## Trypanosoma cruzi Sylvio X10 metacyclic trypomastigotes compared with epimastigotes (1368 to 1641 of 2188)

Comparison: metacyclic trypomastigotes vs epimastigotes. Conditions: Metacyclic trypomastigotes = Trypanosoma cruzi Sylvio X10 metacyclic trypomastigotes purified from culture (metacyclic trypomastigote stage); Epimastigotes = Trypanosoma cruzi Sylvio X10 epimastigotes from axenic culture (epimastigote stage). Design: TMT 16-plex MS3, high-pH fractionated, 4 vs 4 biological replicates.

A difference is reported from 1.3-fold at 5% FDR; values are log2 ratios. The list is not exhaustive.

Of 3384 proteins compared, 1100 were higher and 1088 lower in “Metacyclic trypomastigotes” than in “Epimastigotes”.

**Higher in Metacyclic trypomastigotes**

| gene | description | log2 ratio | q |
| --- | --- | --- | --- |
| Tc00.1047053508153.760 | Uncharacterized protein | +0.9 | 0.0003 |
| C4B63_23g71 | Template-activating factor I | +0.9 | 0.004 |
| TCDM_08994 | HMG box domain-containing protein | +0.9 | 0.004 |
| C4B63_46g39 | Putative ABC transporter | +0.9 | 0.02 |
| C3747_20g261c | Uncharacterized protein | +0.9 | 0.0008 |
| TCDM_07923 | Sec1 family transport protein | +0.9 | 0.0001 |
| C4B63_28g47 | Serine/threonine-protein phosphatase 4 regulatory subunit 4 | +0.9 | 0.0003 |
| TCDM_06028 | Peptidase S54 rhomboid domain-containing protein | +0.9 | 0.0004 |
| TCDM_06407 | Acyl-CoA dehydrogenase | +0.9 | 0.0001 |
| C4B63_71g189 | Putative trans-sialidase, Group II | +0.9 | 0.01 |
| C4B63_10g515 | Intraflagellar transport protein 27 | +0.9 | 0.0003 |
| C4B63_43g197 | Flagellum attachment zone protein 6 | +0.9 | 0.0006 |
| Tc00.1047053508409.40 | Intraflagellar transport protein B2 | +0.9 | 0.0001 |
| TCDM_10531 | p-nitrophenylphosphatase | +0.9 | 0.004 |
| C4B63_236g18 | Protein kinase A regulatory subunit | +0.9 | 0.002 |
| TCDM_11993 | Fatty acyl CoA synthetase | +0.9 | 0.001 |
| C4B63_4g467 | CH-like domain-containing protein | +0.9 | 0.0003 |
| TCDM_00274 | Flagellum attachment zone protein 19 | +0.9 | 0.001 |
| C4B63_16g330 | Kinesin-like protein | +0.9 | 5e-05 |
| C4B63_46g15 | Kinesin-like protein | +0.9 | 0.0003 |
| TCDM_06177 | Translation initiation factor beta propellor-like domain-containing protein | +0.9 | 0.01 |
| TCDM_00247 | Dynamin | +0.9 | 7e-05 |
| Tc00.1047053510717.30 | oxoglutarate dehydrogenase (succinyl-transferring) | +0.9 | 0.0002 |
| C4B63_41g136 | SAC3/GANP/THP3 conserved domain-containing protein | +0.9 | 0.04 |
| TCDM_07659 | Isocitrate dehydrogenase | +0.9 | 0.005 |
| C4B63_80g30 | FYVE-type domain-containing protein | +0.9 | 0.001 |
| TPNI | Tryparedoxin | +0.9 | 0.0001 |
| TCDM_00263 | Uncharacterized protein | +0.9 | 0.0006 |
| TCDM_00417 | Pyruvate kinase | +0.9 | 0.0002 |
| C4B63_306g12 | Glucose-6-phosphate 1-dehydrogenase | +0.9 | 0.0003 |
| TCDM_14108 | Arf-GAP domain-containing protein | +0.9 | 0.001 |
| C4B63_56g95 | Putative paraflagellar rod protein | +0.9 | 0.007 |
| TCDM_09119 | GDP-L-fucose synthase | +0.9 | 0.004 |
| C4B63_55g181 | Flagellar Member 3 | +0.9 | 0.0008 |
| C3747_333g106c | Uncharacterized protein | +0.9 | 0.0003 |
| C4B63_30g174 | Tetratricopeptide repeat | +0.9 | 0.001 |
| Tc00.1047053507053.10 | 50S ribosomal protein L7Ae, putative | +0.9 | 0.006 |
| TCDM_11424 | C2 domain-containing protein | +0.9 | 0.0002 |
| C4B63_87g24 | Putative nonspecific lipid-transfer protein | +0.9 | 0.01 |
| C4B63_38g47 | fructose-bisphosphatase | +0.9 | 0.0002 |
| C4B63_55g66 | Amidase domain-containing protein | +0.9 | 0.009 |
| TCDM_02568 | NADH-cytochrome b5 reductase | +0.9 | 0.0003 |
| TCDM_02643 | AMP-activated protein kinase glycogen-binding domain-containing protein | +0.8 | 0.0002 |
| KATNA1 | Katanin p60 ATPase-containing subunit A1 | +0.8 | 0.0002 |
| TCDM_14199 | U6 snRNA-associated Sm-like protein LSm5p | +0.8 | 0.01 |
| C4B63_9g395 | Flagellar attachment zone protein 1 conserved domain-containing protein | +0.8 | 0.001 |
| C4B63_2g823 | short-chain 2-methylacyl-CoA dehydrogenase | +0.8 | 0.0005 |
| C4B63_31g54 | Putative vesicle-associated membrane protein | +0.8 | 0.0002 |
| C4B63_31g265 | Dihydroorotate dehydrogenase (fumarate) | +0.8 | 0.002 |
| C4B63_21g284 | Hemagluttinin family protein | +0.8 | 0.0007 |
| TCDM_02419 | 5-oxoprolinase | +0.8 | 0.03 |
| C4B63_91g37 | ATP synthase subunit alpha, mitochondrial | +0.8 | 0.0002 |
| Tc00.1047053506733.50 | Actin-like protein, putative | +0.8 | 0.008 |
| C3747_60g97 | Leucine-rich repeat protein (LRRP) | +0.8 | 0.007 |
| Tc00.1047053508661.34 | Mitochondrial ATP synthase epsilon chain | +0.8 | 0.002 |
| C3747_136g78 | Ras-related protein Rab-14 | +0.8 | 0.004 |
| C4B63_19g23 | Putative intraflagellar transport protein 88 | +0.8 | 0.0003 |
| C4B63_102g56 | Uncharacterized protein | +0.8 | 0.03 |
| TCDM_06958 | Thioredoxin-like fold domain-containing protein | +0.8 | 0.0006 |
| Tc00.1047053508153.400 | non-specific serine/threonine protein kinase | +0.8 | 0.0002 |
| TCDM_02632 | MORN repeat-containing protein 5 | +0.8 | 0.01 |
| C4B63_45g202 | Leishmanolysin-like peptidase | +0.8 | 0.002 |
| C4B63_63g99 | Putative legume-like lectin | +0.8 | 0.02 |
| C4B63_81g50 | Putative sec1-like protein | +0.8 | 0.0002 |
| MOQ_005684 | Serine/threonine-protein phosphatase | +0.8 | 0.01 |
| C3747_98g95 | Putative ATP-dependent zinc metallopeptidase | +0.8 | 0.02 |
| C4B63_95g34 | Putative mitochondrial processing peptidase alpha subunit | +0.8 | 0.0005 |
| C4B63_3g1101 | Putative mitochondrial processing peptidase, beta subunit | +0.8 | 5e-05 |
| C4B63_72g82 | Uncharacterized protein | +0.8 | 0.003 |
| TCDM_05212 | Uncharacterized protein | +0.8 | 0.01 |
| C3747_7g306 | Putative dual specificity protein phosphatase | +0.8 | 0.002 |
| C4B63_61g72 | Uncharacterized protein | +0.8 | 0.003 |
| MOQ_009355 | Uncharacterized protein | +0.8 | 0.0004 |
| C4B63_112g19 | Putative proteasome beta 3 subunit | +0.8 | 0.0002 |
| TCDM_14074 | Ubiquitin-conjugating enzyme e2 | +0.8 | 0.002 |
| Tc00.1047053506227.110 | Uncharacterized protein | +0.8 | 0.003 |
| C3747_40g154 | Proteasome subunit beta | +0.8 | 0.001 |
| C4B63_69g26 | mannosyl-glycoprotein endo-beta-N-acetylglucosaminidase | +0.8 | 0.001 |
| C4B63_52g143 | Multifunctional fusion protein | +0.8 | 0.0007 |
| C4B63_47g125 | Putative trans-sialidase | +0.8 | 0.02 |
| C4B63_11g84 | Cilia- and flagella-associated protein 251 | +0.8 | 0.0007 |
| C4B63_19g185 | Isocitrate dehydrogenase | +0.8 | 0.0004 |
| C4B63_45g134 | Putative ras-related protein RAB1A | +0.8 | 0.0003 |
| KYNU | Kynureninase | +0.8 | 0.0002 |
| C4B63_150g39 | Putative transportin2-like protein | +0.8 | 0.001 |
| C3747_192g40 | Serine/threonine-protein phosphatase | +0.8 | 0.0001 |
| C4B63_163g41 | Putative cysteine proteinase | +0.8 | 0.02 |
| TCDM_07480 | Uncharacterized protein | +0.8 | 0.0002 |
| Tc00.1047053506797.110 | Uncharacterized protein | +0.8 | 0.02 |
| TCDM_02263 | 3-hydroxyisobutyryl-CoA hydrolase | +0.8 | 0.01 |
| Tc00.1047053511143.12 | Microtubule-binding protein MIP-T3 | +0.8 | 0.01 |
| C4B63_97g36 | Plasma membrane ATPase | +0.8 | 0.0009 |
| C4B63_16g157 | Cilia- and flagella-associated protein 53 | +0.8 | 0.001 |
| TCDM_04007 | Protein phosphatase | +0.8 | 0.006 |
| TCDM_06709 | C2 domain-containing protein | +0.8 | 0.0002 |
| TCDM_06989 | U-box domain-containing protein | +0.8 | 0.003 |
| Tc00.1047053508899.110 | Actin-related protein 2, putative | +0.8 | 0.01 |
| TCDM_04890 | Uncharacterized protein | +0.8 | 0.007 |
| C4B63_25g321 | Uncharacterized protein | +0.8 | 0.002 |
| TCDM_02746 | Flagellum attachment zone protein 8 | +0.8 | 0.0003 |
| C3747_100g81 | Uncharacterized protein | +0.8 | 0.02 |
| MOQ_000118 | Basal body component, putative | +0.8 | 0.006 |
| TCDM_01713 | Calcium-transporting ATPase | +0.8 | 0.0003 |
| ECC02_003022 | Hemagluttinin family protein | +0.8 | 0.008 |
| TCDM_02029 | Repressor activator protein 1 | +0.8 | 0.01 |
| C4B63_55g174 | Prohibitin | +0.8 | 0.0001 |
| TCDM_00259 | Enoyl-CoA hydratase | +0.8 | 0.0004 |
| C3747_344g27 | Putative 60S ribosomal protein | +0.8 | 0.002 |
| Tc00.1047053508461.380 | Calmodulin, putative | +0.8 | 0.0006 |
| C3747_103g77 | Putative Thioesterase superfamily | +0.8 | 0.003 |
| Tc00.1047053504149.90 | Uncharacterized protein | +0.8 | 0.005 |
| C3747_9g255 | Putative calpain-like cysteine peptidase | +0.8 | 0.0009 |
| C4B63_208g24 | Putative nucleoporin (NUP54/57) | +0.8 | 0.001 |
| TCDM_02411 | UTP--glucose-1-phosphate uridylyltransferase | +0.8 | 0.0007 |
| C4B63_128g56 | Putative Nudix hydrolase 2 | +0.8 | 0.003 |
| C4B63_70g114 | Uncharacterized protein | +0.8 | 0.002 |
| TCDM_09736 | 3-methylcrotonyl-CoA carboxylase | +0.8 | 0.005 |
| TCDM_06643 | Flagellar attachment zone protein 1 conserved domain-containing protein | +0.8 | 0.0007 |
| TCDM_02614 | Mu-adaptin 1 | +0.8 | 0.0006 |
| C4B63_23g191 | EF-hand domain-containing protein | +0.8 | 0.001 |
| Tc00.1047053509563.30 | Dynein assembly factor with WD repeat domains 1 | +0.8 | 0.002 |
| TCDM_01234 | mRNA (guanine-N(7))-methyltransferase | +0.8 | 0.005 |
| C4B63_78g45 | EF-hand domain-containing protein | +0.8 | 0.002 |
| TCDM_00730 | Large ribosomal subunit protein uL4m | +0.8 | 0.003 |
| C4B63_8g301 | Putative trifunctional enzyme alpha subunit, mitochondrial-like protein | +0.8 | 0.0006 |
| ECC02_005897 | Uncharacterized protein | +0.8 | 0.0005 |
| C3747_28g85 | Reticulon-like protein | +0.8 | 0.01 |
| C4B63_2g302 | Proteasome subunit alpha type | +0.8 | 0.0004 |
| TCDM_03738 | EF-hand domain-containing protein | +0.8 | 0.005 |
| C4B63_121g1 | Putative trans-sialidase, Group V | +0.8 | 0.03 |
| C4B63_17g96 | Dynein intermediate chain 1, axonemal | +0.8 | 0.0009 |
| C4B63_111g39 | non-specific serine/threonine protein kinase | +0.8 | 0.001 |
| C4B63_39g311 | Nucleoporin | +0.8 | 0.001 |
| Tc00.1047053507089.240 | Uncharacterized protein | +0.8 | 0.01 |
| TCDM_08267 | Importin N-terminal domain-containing protein | +0.8 | 0.03 |
| C4B63_46g25 | Putative phospholipid-transporting ATPase 1-like protein | +0.7 | 0.01 |
| C4B63_58g67 | glutaryl-CoA dehydrogenase (ETF) | +0.7 | 0.006 |

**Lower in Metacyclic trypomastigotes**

| gene | name | log2 ratio | q |
| --- | --- | --- | --- |
| Tc00.1047053510877.120 | NADPH-dependent FMN/FAD containing oxidoreductase, putative | -0.8 | 0.005 |
| C4B63_43g153 | Plant heme peroxidase family profile domain-containing protein | -0.8 | 0.001 |
| C3747_228g17 | Large ribosomal subunit protein eL34 | -0.8 | 0.007 |
| C3747_18g185 | Uncharacterized protein | -0.8 | 0.009 |
| Tc00.1047053507771.50 | Glycerolphosphate mutase, putative | -0.8 | 0.002 |
| C3747_384g6 | Protein phosphatase | -0.8 | 0.002 |
| C3747_192g33 | Biogenesis of lysosome-related organelles complex 1 subunit 3 | -0.8 | 0.0004 |
| Q9XY64 | p28 protein | -0.8 | 0.002 |
| C4B63_40g99 | Conserved oligomeric Golgi complex subunit 2 | -0.8 | 0.004 |
| TCDM_14188 | COX assembly mitochondrial protein | -0.8 | 0.002 |
| TCDM_07252 | Coatomer beta subunit | -0.8 | 0.0005 |
| ECC02_011623 | Peptidase M20 dimerisation domain-containing protein | -0.8 | 0.0009 |
| C3747_9g249 | Putative glycosomal transporter (GAT3) | -0.8 | 0.003 |
| TCDM_00422 | Syntaxin 5 | -0.8 | 0.0006 |
| C4B63_25g317 | Putative threonine synthase | -0.8 | 0.003 |
| ECC02_008707 | Basal body protein | -0.8 | 0.005 |
| TCDM_01302 | Uncharacterized protein | -0.8 | 0.0002 |
| C4B63_259g9 | Putative Ran-binding protein | -0.8 | 0.01 |
| C4B63_49g136 | glutathione-specific gamma-glutamylcyclotransferase | -0.8 | 0.0007 |
| C4B63_57g111 | RNA uridylyltransferase | -0.8 | 0.002 |
| C4B63_9g521 | Uncharacterized protein | -0.8 | 0.0008 |
| TCDM_02171 | Uncharacterized protein | -0.8 | 0.007 |
| C4B63_4g201 | TOG domain-containing protein | -0.8 | 0.0004 |
| MOQ_007141 | Regulator of chromosome condensation 1-like protein | -0.8 | 0.01 |
| C3747_45g160 | Eukaryotic translation initiation factor 3 30 kDa subunit | -0.8 | 0.003 |
| C3747_272g3 | Uncharacterized protein | -0.8 | 0.01 |
| C3747_191g46 | Putative transmembrane protein | -0.8 | 0.001 |
| TCDM_05177 | Zinc-finger protein ZPR1 | -0.8 | 0.002 |
| C4B63_95g55 | Putative ubiquitin-like protein | -0.8 | 0.0003 |
| TCDM_07422 | Flagellar attachment zone protein 1 conserved domain-containing protein | -0.8 | 0.002 |
| C4B63_52g161 | tyrosine--tRNA ligase | -0.8 | 0.0008 |
| Tc00.1047053508817.140 | NET1-associated nuclear protein 1 (U3 small nucleolar RNA-associated protein 17) | -0.8 | 0.004 |
| TCDM_03548 | RanBP2-type domain-containing protein | -0.8 | 0.002 |
| C4B63_83g72 | Putative replication Factor A 28 kDa subunit | -0.8 | 0.0004 |
| Tc52 | Thiol transferase Tc52 | -0.8 | 0.002 |
| C4B63_31g226 | Putative glutamine dependent carbamoyl-phosphate synthase | -0.8 | 0.0008 |
| C4B63_2g795 | Putative chaperone DNAJ protein | -0.8 | 0.001 |
| ECC02_008166 | 3-beta hydroxysteroid dehydrogenase/isomerase domain-containing protein | -0.8 | 0.001 |
| C4B63_9g377 | Present in the outer mitochondrial membrane proteome 22 | -0.8 | 0.02 |
| ECC02_008601 | Hslvu proteolytic protein | -0.8 | 0.001 |
| C4B63_63g15 | Ribosomal protein L1p/L10e family | -0.8 | 0.01 |
| C4B63_16g108 | T-complex protein 1 subunit gamma | -0.8 | 0.0006 |
| C3747_252g24 | Uncharacterized protein | -0.8 | 0.01 |
| C4B63_42g82 | Putative RNA-binding protein | -0.8 | 0.0007 |
| C4B63_13g170 | Putative pumilio/PUF RNA binding protein 1 | -0.8 | 0.003 |
| C3747_258g25 | Acyl carrier protein | -0.8 | 0.002 |
| Tc00.1047053509351.4 | Ribosomal protein L38, putative | -0.8 | 0.03 |
| C4B63_52g137 | CSD domain-containing protein | -0.8 | 0.004 |
| Tc00.1047053507795.100 | Mitochondrial ribosomal protein L3, putative | -0.8 | 0.01 |
| C3747_19g162 | Putative mitochondrial intermediate peptidase | -0.7 | 0.001 |
| TCDM_01881 | Exosome-associated protein 3 | -0.7 | 0.008 |
| TCDM_01672 | Polyadenylate-binding protein | -0.7 | 0.001 |
| TCDM_07088 | Replication protein A subunit | -0.7 | 0.0003 |
| TCDM_00376 | Quinone oxidoreductase | -0.7 | 0.005 |
| TCDM_07494 | Stress-induced protein sti1 | -0.7 | 0.0004 |
| C4B63_25g228 | Phosphoribulokinase/uridine kinase domain-containing protein | -0.7 | 0.02 |
| Tc00.1047053506989.20 | C2H2-type domain-containing protein | -0.7 | 0.003 |
| TCDM_00901 | Copper homeostasis protein cutC homolog | -0.7 | 0.005 |
| C3747_4g92 | Prefoldin subunit 3 | -0.7 | 0.004 |
| TCDM_05994 | Eukaryotic translation initiation factor 3 subunit 8 | -0.7 | 0.0009 |
| TCDM_10813 | CorA-like Mg2+ transporter protein | -0.7 | 0.002 |
| C4B63_8g472 | DNA helicase | -0.7 | 0.003 |
| Tc00.1047053510301.40 | Uncharacterized protein | -0.7 | 0.04 |
| TCDM_01500 | Ubiquitin fusion degradation protein 2 | -0.7 | 0.0005 |
| C4B63_47g55 | Putative eukaryotic translation initiation factor 5 | -0.7 | 0.0004 |
| C4B63_11g79 | Translation elongation factor KOW-like domain-containing protein | -0.7 | 0.0009 |
| C3747_83g82 | Uncharacterized protein | -0.7 | 0.006 |
| TCDM_05804 | Intergrin alpha chain protein | -0.7 | 0.0004 |
| TCDM_02883 | PSP1 C-terminal domain-containing protein | -0.7 | 0.005 |
| C4B63_2g38 | Uncharacterized protein | -0.7 | 0.001 |
| TCDM_10151 | Mitochondrial RNA binding protein | -0.7 | 0.001 |
| TCDM_12557 | N-acetyltransferase domain-containing protein | -0.7 | 0.001 |
| C4B63_14g248 | Protein kinase domain-containing protein | -0.7 | 0.0003 |
| C4B63_13g130 | ER membrane protein complex subunit 3 | -0.7 | 0.01 |
| Tc00.1047053506559.380 | Centrin, putative | -0.7 | 0.002 |
| C4B63_27g229 | Cyclin 1 | -0.7 | 0.004 |
| TCDM_02127 | Eukaryotic translation initiation factor 3 subunit 7-like protein | -0.7 | 0.001 |
| TCDM_02958 | Membrane associated protein | -0.7 | 0.0003 |
| C4B63_12g24 | ferroxidase | -0.7 | 0.002 |
| TCDM_09015 | T-complex protein 1 subunit delta | -0.7 | 0.0003 |
| C4B63_17g118 | CRAL-TRIO domain-containing protein | -0.7 | 0.04 |
| TCDM_10698 | mannose-1-phosphate guanylyltransferase | -0.7 | 0.003 |
| TCDM_04639 | Major vault protein | -0.7 | 0.0001 |
| TCDM_01282 | Glucosidase 2 subunit beta | -0.7 | 0.01 |
| C4B63_2g393 | RRM domain-containing protein | -0.7 | 0.002 |
| C4B63_13g263 | Mannosyltransferase | -0.7 | 0.01 |
| TCDM_02895 | B box-type domain-containing protein | -0.7 | 0.006 |
| Tc00.1047053503897.70 | Uncharacterized protein | -0.7 | 0.006 |
| MOQ_003716 | Chaperonin HSP60, mitochondrial, putative | -0.7 | 0.001 |
| C4B63_227g5 | Transmembrane protein | -0.7 | 0.01 |
| TCDM_14369 | Ubiquitin | -0.7 | 0.007 |
| ECC02_002717 | Trichohyalin | -0.7 | 0.002 |
| TCDM_10202 | TAP42-like protein | -0.7 | 0.002 |
| ECC02_006348 | CobW/HypB/UreG nucleotide-binding domain-containing protein | -0.7 | 0.004 |
| C3747_202g17 | Putative translation initiation factor EIF-2b alpha subunit | -0.7 | 0.002 |
| Tc00.1047053506933.30 | Ubiquitin-protein ligase-like | -0.7 | 0.004 |
| C4B63_17g90 | T-complex protein 1 subunit epsilon | -0.7 | 0.0003 |
| ECC02_001271 | Fumarylacetoacetase-like C-terminal domain-containing protein | -0.7 | 0.008 |
| Tc00.1047053511277.240 | V-type proton ATPase subunit C | -0.7 | 0.0009 |
| C4B63_30g231 | Bifunctional dihydrofolate reductase-thymidylate synthase | -0.7 | 0.002 |
| ECC02_000657 | Pre-mRNA-splicing factor 38 | -0.7 | 0.002 |
| TCDM_06584 | Developmentally regulated GTP-binding protein | -0.7 | 0.002 |
| C3747_4g721 | protein disulfide-isomerase | -0.7 | 0.002 |
| TCDM_07735 | SURF1-like protein | -0.7 | 0.0003 |
| TCDM_08498 | Ubiquitin-like domain-containing protein | -0.7 | 0.004 |
| C4B63_23g29 | RRM domain-containing protein | -0.7 | 0.0006 |
| Tc00.1047053508961.30 | Trafficking protein particle complex subunit | -0.7 | 0.001 |
| TCDM_07301 | LysM domain-containing protein | -0.7 | 0.004 |
| C4B63_40g98 | Uncharacterized protein | -0.7 | 0.003 |
| TCDM_04558 | C3H1-type domain-containing protein | -0.7 | 0.001 |
| Tc00.1047053510635.50 | Zinc-binding phosphatase, putative | -0.7 | 0.008 |
| Tc00.1047053509999.70 | Uncharacterized protein | -0.7 | 0.005 |
| ECC02_003643 | UBA domain-containing protein | -0.7 | 0.008 |
| C4B63_2g235 | Co-chaperone protein P23 | -0.7 | 0.002 |
| C3747_73g19 | Putative RNA editing complex protein MP18 | -0.7 | 0.0007 |
| C4B63_2g690 | T-complex protein 1 subunit eta | -0.7 | 0.0003 |
| C4B63_2g388 | Protein HGH1 homolog | -0.7 | 0.002 |
| C4B63_44g193 | Putative mitochondrial RNA binding complex 1 subunit | -0.7 | 0.0007 |
| MOQ_000680 | glutamine--fructose-6-phosphate transaminase (isomerizing) | -0.7 | 0.007 |
| C4B63_12g297 | SURP motif domain-containing protein | -0.7 | 0.02 |
| C4B63_2g362 | PH domain-containing protein | -0.7 | 0.01 |
| C4B63_10g497 | Protein transport protein Sec24A | -0.7 | 0.001 |
| C4B63_11g18 | Elongation factor 2 | -0.7 | 0.003 |
| TCDM_08070 | Iron-sulfur assembly protein 1 | -0.7 | 0.003 |
| ECC02_004886 | VPS37 C-terminal domain-containing protein | -0.7 | 0.002 |
| O61084 | malate dehydrogenase | -0.7 | 0.003 |
| Tc00.1047053508409.210 | Hsc70-interacting protein, putative | -0.7 | 0.0007 |
| TCDM_01572 | Heat shock protein | -0.7 | 0.0006 |
| C4B63_41g299 | Putative retrotransposon hot spot (RHS) protein | -0.7 | 0.004 |
| C4B63_26g250 | Uncharacterized protein | -0.7 | 0.004 |
| C3747_21g194 | Putative exosome component CSL4 | -0.7 | 0.02 |
| TCDM_08233 | Uncharacterized protein | -0.7 | 0.01 |
| TCDM_07607 | Nascent polypeptide-associated complex subunit beta | -0.7 | 0.02 |
| TCDM_02010 | Uncharacterized protein | -0.7 | 0.004 |
| C3747_45g257 | Eukaryotic translation initiation factor 3 subunit F | -0.7 | 0.002 |
| TCDM_02039 | Uncharacterized protein | -0.7 | 0.01 |
| C3747_2g535 | AP complex subunit sigma | -0.7 | 0.001 |